ALB – Albumin, Canis lupus [P49822]

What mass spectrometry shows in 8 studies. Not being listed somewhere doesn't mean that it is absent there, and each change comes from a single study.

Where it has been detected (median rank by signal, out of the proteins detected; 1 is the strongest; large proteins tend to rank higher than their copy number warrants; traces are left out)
- mammary tumor — rank 1 of 2000 (1 study)
- cerebrospinal fluid — rank 1 of 1000 (1 study)
- blood plasma — rank 1 of 220 (1 study)
- bone — rank 1 of 110 (1 study)
- mammary gland stroma — rank 2 of 160 (1 study)

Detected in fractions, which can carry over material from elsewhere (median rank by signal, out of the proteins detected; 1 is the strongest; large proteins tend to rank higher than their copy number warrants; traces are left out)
- cerebrospinal fluid, depleted of abundant proteins — rank 1 of 1100 (1 study)
- cerebrospinal fluid, SEC fraction 5 — rank 3 of 1200 (1 study)
- cerebrospinal fluid, extracellular vesicles — rank 2 of 670 (2 studies, 1 to 4)
- cerebrospinal fluid, SEC fraction 4 — rank 10 of 1100 (1 study)
- blood serum, depleted of abundant proteins — rank 15 of 370 (1 study)

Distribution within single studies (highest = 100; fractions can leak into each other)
- fractions of cerebrospinal fluid: whole 100, depleted of abundant proteins 50, extracellular vesicles 24, SEC fraction 5 24, down to SEC fraction 4 11

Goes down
- complicated babesiosis vs healthy, in serum of domestic dogs: 1.4× (n=14)

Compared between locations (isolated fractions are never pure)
- SEC fraction 3 (EV-enriched) vs intact CSF, in pooled cerebrospinal fluid from dogs: 3.5× lower (n=3)